Title: Glycochenodeoxycholic acid 3-sulfate

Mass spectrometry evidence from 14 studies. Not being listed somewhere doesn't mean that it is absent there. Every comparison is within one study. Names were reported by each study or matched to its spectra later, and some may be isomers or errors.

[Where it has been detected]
* blood plasma (Homo sapiens) [8 studies]
* blood serum (Homo sapiens) [5 studies]
* urine (Homo sapiens) [2 studies]
* blood serum (Homo sapiens with Plasmodium falciparum) [1 study]
* liver (Mus musculus) [1 study]
* feces (microbial community with Homo sapiens) [1 study]

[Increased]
* current smokers vs never smokers — blood plasma of adults aged 40-80 years from the SPIROMICS cohort — 1.5x (n=57)
* melioidosis vs culture-negative suspected infection — blood plasma of adult patients hospitalized with suspected infection and control participants — 2.9x (n=22)
* Plasmodium falciparum malaria vs before infection — serum of children — 1.8x (n=99)
* cholelithiasis with Liver-Gallbladder Damp-Heat syndrome vs healthy — serum of adults with cholelithiasis vs serum of adults — 3.1x (n=28)

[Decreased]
* week 2 vs week 1 after diagnosis — stool of people with primary Clostridioides difficile infection — 5.9x (n=46)
* week 4 vs week 1 after diagnosis — stool of people with primary Clostridioides difficile infection — 14x (n=36)
* high-fat diet vs chow diet — liver of adult male C57BL/6 mice — 2.7x (n=4)